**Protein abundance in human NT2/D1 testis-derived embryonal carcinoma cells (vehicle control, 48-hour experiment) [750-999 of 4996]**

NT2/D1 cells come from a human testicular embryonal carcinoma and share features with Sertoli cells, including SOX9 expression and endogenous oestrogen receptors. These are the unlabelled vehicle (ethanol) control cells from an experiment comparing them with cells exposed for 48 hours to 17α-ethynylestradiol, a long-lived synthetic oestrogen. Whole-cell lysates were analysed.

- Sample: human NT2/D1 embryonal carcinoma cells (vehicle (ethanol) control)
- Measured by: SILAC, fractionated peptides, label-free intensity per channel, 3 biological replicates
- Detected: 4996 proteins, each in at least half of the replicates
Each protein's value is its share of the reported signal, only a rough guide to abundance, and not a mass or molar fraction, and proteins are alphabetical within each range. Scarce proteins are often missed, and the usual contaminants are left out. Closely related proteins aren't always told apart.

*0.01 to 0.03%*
Gene,Accession
ABRACL,Q9P1F3
ACSL4,O60488
ADD1,P35611
ADSL,P30566
AHCYL1,O43865
AKAP12,Q02952
ALDH3A2,P51648
ALDH9A1,P49189
AP2A1,O95782
APOE,P02649
ARCN1,P48444
ARF4,P18085
ARHGAP1,Q07960
ARPC4,P59998
ASNS,P08243
ATXN10,Q9UBB4
BAZ1B,Q9UIG0
BIN1,O00499
BOLA2,Q9H3K6
BTF3L4,Q96K17
BZW1,Q7L1Q6
C12orf57,Q99622
CACNA1C,Q13936
CALD1,Q05682
CAPNS1,P04632
CARD11,Q9BXL7
CD9,P21926
CFAP410,O43822
CHERP,Q8IWX8
CIAPIN1,Q6FI81
CLDN6,P56747
CLNS1A,P54105
CNOT1,A5YKK6
COPE,O14579
COPG1,Q9Y678
COPS4,Q9BT78
CPNE1,Q99829
CRKL,P46109
CRMP1,Q14194
CSNK1G3/CHRNA5,Q9Y6M4
CUL3,Q13618
CYB5B,O43169
DCTN1,Q14203
DCTN2,Q13561
DDX18,Q9NVP1
DDX23,Q9BUQ8
DDX46,Q7L014
DHCR24,Q15392
DHX36,Q9H2U1
DIPK2A,Q8NDZ4
DIS3,Q9Y2L1
DNAJA2,O60884
DNAJB1,P25685
DPYSL5,Q9BPU6
DRG1,Q9Y295
DSG2,Q14126
DSP,P15924
DSTN,P60981
DYNC1LI1,Q9Y6G9
EDC4,Q6P2E9
EIF1,P41567
EIF2A,Q9BY44
EIF3F,O00303
EIF3M,Q7L2H7
EIF4A2,Q14240
EIF4B,P23588
ELOC,Q15369
ELP1,O95163
ENAH,Q8N8S7
EPM2A/PNMA8B,O95278
ERP44,Q9BS26
ETF1,P62495
EWSR1,Q01844
FANCI,Q9NVI1
FARSA,Q9Y285
FBXL6,Q8N531
FERMT2,Q96AC1
FTO,Q9C0B1
G3BP2,Q9UN86
G6PD,P11413
GDF3,Q9NR23
GET3,O43681
GGCT,O75223
GNAI2,P04899
GNL3,Q9BVP2
GTF3C1,Q12789
H2AZ2,Q71UI9
HACD3,Q9P035
HCFC1,P51610
HDAC2,Q92769
HHEX/XKR5,Q03014
HK2,P52789
HMGB3,O15347
HP1BP3/PATE1/SIK3,Q5SSJ5
IGF2R,P11717
INTS13,Q9NVM9
IRF2BP2,Q7Z5L9
ISYNA1,Q9NPH2
KIF4A,O95239
KIF5B,P33176
KTN1,Q86UP2
LAMB1,P07942
LARP1,Q6PKG0
LASP1,Q14847
LMAN2,Q12907
LSM2,Q9Y333
LUC7L3,O95232
LY9,Q9HBG7
M6PR,P20645
MAEA,Q7L5Y9
MANF,P55145
MARCKSL1,P49006
MGST1,P10620
MIX23,Q4VC31
MTAP,Q13126
MTPN,P58546
MTREX,P42285
MYBBP1A,Q9BQG0
NAE1,Q13564
NCAPH,Q15003
NIPSNAP1,Q9BPW8
NOLC1,Q14978
NOP2,P46087
NRAS,P01111
NRDC,O43847
NSUN2,Q08J23
NUDT5,Q9UKK9
NUP133,Q8WUM0
NUP98,P52948
OPRM1,P35372
P2RY4,P51582
PACSIN2,Q9UNF0
PAFAH1B1,P43034
PAFAH1B2,P68402
PAFAH1B3,Q15102
PAPSS1,O43252
PDCD5,O14737
PDLIM1,O00151
PFDN2,Q9UHV9
PFDN5,Q99471
PLA2G4F,Q68DD2
PLAA,Q9Y263
PNN,Q9H307
PNP,P00491
POLR2B,P30876
POR,P16435
PPP1R7,Q15435
PRIM1,P49642
PRKAR1A,P10644
PRPF4,O43172
PRPF40A,O75400
PRPF6,O94906
PRRC2C,Q9Y520
PSMA3,P25788
PSMB2,P49721
PSMB3,P49720
PSMB7,Q99436
PSMD10,O75832
PSMD12,O00232
PSMD14,O00487
PSMD8,P48556
PTK7,Q13308
PTPN11,Q06124
Q8N7P7,Q8N7P7
RAB2A,P61019
RAC1/RAC3,P63000
RALY,Q9UKM9
RAVER1,Q8IY67
RBM10,P98175
RBM25,P49756
RCC1,P18754
RDX,P35241
RECQL,P46063
RIF1,Q5UIP0
ROBO2,Q9HCK4
RPL36A,P83881
RPL37A,P61513
RPL38,P63173
SEC13,P55735
SEC22B,O75396
SEC31A,O94979
SEPTIN6,Q14141
SF1,Q15637
SFN,P31947
SGTA,O43765
SH3BGRL,O75368
SIRT2,Q8IXJ6
SKOR1,P84550
SMARCA5,O60264
SMARCB1,Q12824
SMARCD1,Q96GM5
SMU1,Q2TAY7
SNRNP40,Q96DI7
SNRPA,P09012
SNRPB/SNRPN,P14678
SNRPC,P09234
SRM,P19623
SRP14,P37108
SRSF11,Q05519
SRSF5,Q13243
SSR4,P51571
STAU1,O95793
STMN2,Q93045
SUB1,P53999
SUGT1,Q9Y2Z0
SUPT6H,Q7KZ85
TCERG1,O14776
TCTN1/ERVK-8,Q2MV58
TFG,Q92734
THOP1,P52888
TIA1,P31483
TIMM44,O43615
TMED9,Q9BVK6
TNPO3,Q9Y5L0
TOMM40,O96008
TOP2A,P11388
TRIM71,Q2Q1W2
TRIP6,Q15654
TRMT112,Q9UI30
TXLNA,P40222
TXNDC12/LSM10/IL18RAP,O95881
TXNDC17,Q9BRA2
TXNL1,O43396
U2SURP,O15042
UBA3,Q8TBC4
UBE2D3/UBE2D2,P61077
UBE2I,P63279
UBE2L3,P68036
UBE2O,Q9C0C9
UBTF,P17480
UCK2,Q9BZX2
UGDH,O60701
UNKL,Q9H9P5
UROD,P06132
USP11,P51784
USP14,P54578
USP39,Q53GS9
USP47,Q96K76
USP9X,Q93008
VAT1,Q99536
VPS35,Q96QK1
WBP11,Q9Y2W2
WDHD1,O75717
XPO5,Q9HAV4
XPOT,O43592
YKT6,O15498
ZNF207,O43670
ZNF593,O00488
ZNF718,Q3SXZ3
ZYX,Q15942